## Zea mays Ferredoxin--NADP reductase, chloroplastic (L-FNRI) [Q9SLP6]

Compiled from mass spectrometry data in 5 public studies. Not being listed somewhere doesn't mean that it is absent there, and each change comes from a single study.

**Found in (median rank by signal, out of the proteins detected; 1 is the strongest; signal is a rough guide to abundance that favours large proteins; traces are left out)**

* leaf | #170 of 1500 (3 studies, 120 to 700)
* leaf (Zea mays with Bipolaris maydis) | #130 of 680 (1 study)

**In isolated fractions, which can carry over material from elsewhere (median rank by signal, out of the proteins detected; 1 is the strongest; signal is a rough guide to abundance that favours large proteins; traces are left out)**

* leaf, depleted of abundant proteins | #210 of 2100 (1 study)

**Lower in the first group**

* drought (10 days) vs well-watered, in inbred B73, in RuBisCO-depleted leaf extracts of maize inbred B73: 2.2-fold (n=3)